## cdc123 – Translation initiation factor eIF2 assembly protein, Schizosaccharomyces pombe

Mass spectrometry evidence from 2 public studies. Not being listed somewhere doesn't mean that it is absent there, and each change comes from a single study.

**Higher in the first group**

- fission yeast p41-nmt1:slp1 cells grown in EMM | thiamine (3 h, slp1 repression) vs no thiamine (3 h) | quantified only in 3 h thiamine (n=4)
- fission yeast p41-nmt1:slp1 cells grown in EMM | thiamine (4 h, slp1 repression) vs 0 h | 1.7-fold (n=4)
- fission yeast p41-nmt1:slp1 cells grown in EMM | thiamine (5 h, slp1 repression) vs 0 h | 1.7-fold (n=4)
- fission yeast p41-nmt1:slp1 cells grown in EMM | thiamine (6 h, slp1 repression) vs 0 h | 2.1-fold (n=4)
- Schizosaccharomyces pombe whole-cell lysates | phosphate-free medium for 8 h vs before starvation | 1.4-fold
- Schizosaccharomyces pombe whole-cell lysates | phosphate-free medium for 12 h vs before starvation | 1.5-fold
- Schizosaccharomyces pombe whole-cell lysates | phosphate-free medium for 24 h vs before starvation | 1.6-fold